# 5570090, RNA-binding protein, Aedes aegypti

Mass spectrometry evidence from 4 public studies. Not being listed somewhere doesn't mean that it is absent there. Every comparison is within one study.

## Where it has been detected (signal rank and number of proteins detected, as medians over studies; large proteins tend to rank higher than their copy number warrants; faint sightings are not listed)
* Aag-2 cells (Aedes aegypti with Chikungunya virus) [no. 400 of 1300 (1 study)]
* midgut [no. 610 of 2900 (1 study)]
* Aag-2 cells [no. 540 of 1400 (1 study)]
* larva [no. 590 of 860 (1 study)]
* testis (Aedes aegypti with Wolbachia pipientis) [no. 1400 of 2400 (1 study)]